# COPZ2, Coatomer subunit zeta in Equus caballus [A0A3Q2HDZ6]

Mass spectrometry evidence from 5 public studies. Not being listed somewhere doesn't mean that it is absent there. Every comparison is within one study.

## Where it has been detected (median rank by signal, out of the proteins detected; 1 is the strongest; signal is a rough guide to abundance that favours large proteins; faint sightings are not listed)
- superficial digital flexor tendon  #1600 of 4600 (1 study)
- common digital extensor tendon  #1700 of 3800 (1 study)
- articular cartilage  #1600 of 3000 (1 study)
- deep digital flexor tendon  #1900 of 3900 (1 study)
- left atrium  #1800 of 2800 (2 studies, 1700 to 2000)
- right atrium  #3200 of 4800 (1 study)